## Mus musculus Filip1, Filamin-A-interacting protein 1

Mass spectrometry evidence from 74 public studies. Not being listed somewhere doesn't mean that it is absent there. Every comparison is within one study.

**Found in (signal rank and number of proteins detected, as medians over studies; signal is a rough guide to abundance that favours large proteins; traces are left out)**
  cardiac outflow tract; #250 of 6200 (1 study)
  diaphragm; #510 of 6100 (1 study)
  B16-F10 cells; #1200 of 7400 (1 study)
  gastrocnemius muscle; #1000 of 4700 (2 studies, 470 to 1600)
  heart left ventricle; #1300 of 4600 (4 studies, 720 to 1800)
  C2C12 myotubes; #1500 of 4700 (2 studies, 1400 to 1600)
  cortical GFP-negative cells; #1700 of 3900 (2 studies, 1400 to 2000)
  quadriceps muscle; #1900 of 4700 (2 studies, 1800 to 1900)
  muscle; #1600 of 3500 (1 study)
  cardiomyocytes; #2100 of 5800 (2 studies, 640 to 3600)
  skeletal muscle; #1700 of 3700 (7 studies, 760 to 3300)
  heart; #2100 of 4600 (17 studies, middle half 1500 to 3100)
  left atrium; #2400 of 5300 (2 studies, 2200 to 2600)
  right atrium; #2500 of 5500 (2 studies, 2200 to 2700)
  soleus muscle; #2400 of 4900 (4 studies, 2000 to 2700)
  muscle-tendon junction; #2000 of 3400 (1 study)
  thoracic aorta; #3100 of 7900 (1 study)
  IMG microglial cells; #3100 of 7700 (2 studies, 2400 to 3800)
  muscle stem cells; #3000 of 6900 (1 study)
  sciatic nerve; #3100 of 7000 (3 studies, 2100 to 4100)
  right ventricle; #2700 of 4900 (3 studies, 2100 to 3000)
  left ventricle; #2700 of 4800 (5 studies, 1100 to 2900)
  primary myoblasts; #2700 of 4100 (1 study)
  glomeruli; #4600 of 9700 (1 study)
  pancreatic islets; #4300 of 8500 (2 studies, 3400 to 5300)
  dorsal root ganglion; #4400 of 7600 (2 studies, 2700 to 6100)
  stomach; #4600 of 7100 (1 study)
  spleen; #5200 of 8800 (2 studies, 4900 to 5500)
  brown adipose tissue; #5200 of 7900 (1 study)
  neuroblastoma tumor; #5400 of 8200 (2 studies, 4400 to 6400)
  kidney glomerulus; #5800 of 8800 (1 study)
  embryonic fibroblasts; #6000 of 8800 (1 study)
  subcutaneous adipose tissue; #5900 of 8700 (1 study)

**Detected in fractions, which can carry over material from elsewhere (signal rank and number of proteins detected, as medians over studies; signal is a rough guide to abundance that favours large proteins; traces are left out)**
  heart left ventricle, soluble fraction; #490 of 3800 (1 study)
  heart, decellularized extracellular matrix; #650 of 2600 (1 study)

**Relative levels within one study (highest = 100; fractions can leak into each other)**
  skeletal muscle 100, heart 99, small intestine 51, stomach 38, down to gonadal adipose tissue 20

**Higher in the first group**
  hearts of 26-day-old Bud23 fl/fl mice | Bud23 knockout (Mck-Cre) vs Cre-negative littermate control | quantified only in Bud23 knockout (n=3)
  hearts of mice | Rbm20-R636Q homozygous (DCM) vs wild type, both given PBS | 1.3x (n=4)
  immortalized adult-derived mouse microglial (IMG) cells | Kdm5b knockout pool vs wild type | 1.9x (n=3)

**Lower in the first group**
  muscle stem cells from geriatric mice, cultured for 72 h vs muscle stem cells from young mice, cultured for 72 h | geriatric vs young, both with control GFP adenovirus | 9.6x (n=3)
  allograft tumors of mouse melanoma cells grown in C57BL/6 mice | Ndufs4 knockout vs non-targeting control | 2.1x (n=4)
  subcutaneous white adipose tissue of male C57BL/6J mice | cold (5 °C) vs thermoneutral (30 °C), 3 weeks | 1.6x (n=5)
  superior mesenteric artery of 14-week-old mice | smooth muscle-specific LRP1 knockout vs wild type | quantified only in wild type (n=4)

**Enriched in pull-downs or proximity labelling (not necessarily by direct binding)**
  biotinylated proteins captured from hippocampal CA1 pyramidal neurons of mice | Homer1 intrabody-TurboID vs control TurboID | quantified only in Homer1-TurboID (n=4)
  pull-downs with biotinylated peptides from sciatic nerve axoplasm of mice | R3 peptide pull-down vs A3 control peptide pull-down | quantified only in R3 peptide (n=3)

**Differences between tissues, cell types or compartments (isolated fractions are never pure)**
  Mus musculus | GFP-positive interneurons vs GFP-negative cells, both sham | 2.5x lower (n=6)
  mouse neural stem cells | nucleus vs whole cell input | 1.6x higher (n=4)
  Mus musculus | epithelial cell-enriched fraction vs whole jejunum tissue | 3.6x higher (n=9)
  soleus muscle of mice, dissected into parts | tendon vs central muscle | 2.5x lower (n=4)